== Prolyl 3-hydroxylase family member 4 (inactive) (P3H4), Equus caballus ==

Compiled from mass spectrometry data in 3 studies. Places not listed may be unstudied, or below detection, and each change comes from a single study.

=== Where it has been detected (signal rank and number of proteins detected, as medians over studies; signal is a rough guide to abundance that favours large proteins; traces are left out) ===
* articular cartilage — no. 1600 of 3000 (1 study)
* myofibroblasts — no. 1700 of 3200 (1 study)

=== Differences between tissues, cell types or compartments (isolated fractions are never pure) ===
* Equus caballus | superficial digital flexor tendon vs common digital extensor tendon | 1.6x lower (n=19)